Title: Tc00.1047053508355.170 – Uncharacterized protein in Trypanosoma cruzi

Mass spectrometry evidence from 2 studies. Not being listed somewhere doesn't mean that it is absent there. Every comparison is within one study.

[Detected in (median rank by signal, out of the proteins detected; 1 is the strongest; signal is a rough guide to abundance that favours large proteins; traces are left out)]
* epimastigotes	no. 1800 of 7500 (1 study)
* cultured cells	no. 1300 of 1900 (1 study)
* amastigotes	no. 2500 of 4700 (1 study)